Ccdc170 (Coiled-coil domain containing 170), Mus musculus

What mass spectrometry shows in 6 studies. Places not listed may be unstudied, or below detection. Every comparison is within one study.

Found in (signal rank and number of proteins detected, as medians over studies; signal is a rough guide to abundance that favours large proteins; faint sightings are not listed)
alveolar type 2 cells; #750 of 3700 (1 study)
lung; #4200 of 6300 (3 studies, 1400 to 5700)
astrocytes; #4400 of 6200 (1 study)

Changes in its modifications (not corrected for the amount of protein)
S589 phosphorylation (D3YXL0): dexamethasone vs untreated, both insulin-stimulated [mouse 3T3-L1 adipocytes differentiated in culture]: 1.6-fold lower (n=4)
S589 phosphorylation (D3YXL0): TNF vs untreated, both insulin-stimulated [mouse 3T3-L1 adipocytes differentiated in culture]: 1.5-fold lower (n=4)